# Adult Fasciola hepatica glycoproteins captured by the gut-reactive monoclonal antibody Fh-mumab-PNA_1 versus isotype-control antibodies

Adult liver flukes from naturally infected cattle were extracted, and the detergent-soluble somatic proteins were enriched for glycoproteins on peanut agglutinin (PNA), a lectin that binds O-linked galactose-containing glycans. A murine IgM monoclonal antibody raised against this fraction, which stains the fluke gut and impairs worms that ingest it, was coupled to Protein L beads and used to pull down its binding partners. Pull-downs with two unrelated murine IgM antibodies against Echinococcus multilocularis served as the comparison. The aim was to find gut-associated 'hidden' antigens as vaccine candidates.

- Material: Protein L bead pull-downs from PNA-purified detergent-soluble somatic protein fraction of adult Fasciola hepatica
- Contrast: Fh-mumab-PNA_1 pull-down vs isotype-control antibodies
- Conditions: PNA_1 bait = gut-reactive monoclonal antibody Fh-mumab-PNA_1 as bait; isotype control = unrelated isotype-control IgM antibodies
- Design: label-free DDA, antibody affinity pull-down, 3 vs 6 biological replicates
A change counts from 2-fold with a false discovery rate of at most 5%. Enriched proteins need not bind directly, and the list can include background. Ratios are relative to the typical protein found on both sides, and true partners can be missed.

Of 185 proteins compared, 4 were enriched.

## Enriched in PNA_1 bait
Tubulin beta-4B chain (Tubb4b/Tubb4a) [P68372]: 16x.

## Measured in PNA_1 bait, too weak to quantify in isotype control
Alpha-N-acetylglucosaminidase (Naglu) [O88325]: 3/3 replicates; 26S proteasome regulatory subunit 4 (Psmc1) [P62192]: 3/3 replicates; Immunoglobulin superfamily member 8 (Igsf8) [Q8R366]: 3/3 replicates.

A beta-tubulin is enriched about 16-fold. A lysosomal alpha-N-acetylglucosaminidase and a proteasome ATPase subunit are detected only with the bait antibody. A co-eluting protein is not necessarily the direct epitope carrier, as antibody pull-downs also capture interacting partners.